## HAP5, Transcriptional activator HAP5, Saccharomyces cerevisiae

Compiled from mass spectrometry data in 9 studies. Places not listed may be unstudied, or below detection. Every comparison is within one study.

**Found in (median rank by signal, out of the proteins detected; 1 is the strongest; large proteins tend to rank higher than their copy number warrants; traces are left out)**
  cultured cells [rank 2300 of 3900 (6 studies, 1900 to 2600)]

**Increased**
  wild-type Saccharomyces cerevisiae cells grown in SCD medium | rpn4 deletion vs wild type, both untreated | 1.8× (n=4)

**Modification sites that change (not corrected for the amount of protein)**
  S60 phosphorylation (Q02516): Saccharomyces cerevisiae wild-type cells grown in synthetic dextrose complete medium | nitrogen starvation vs exponential growth, wild type | 1.5× higher (n=6)
  S7 phosphorylation (Q02516): Saccharomyces cerevisiae wild-type cells grown in synthetic dextrose complete medium | nitrogen starvation vs exponential growth, wild type | 2× higher (n=6)
  S7 phosphorylation (Q02516): Saccharomyces cerevisiae BY4741 cells | starvation vs exponential growth | quantified only in Exponential (n=2)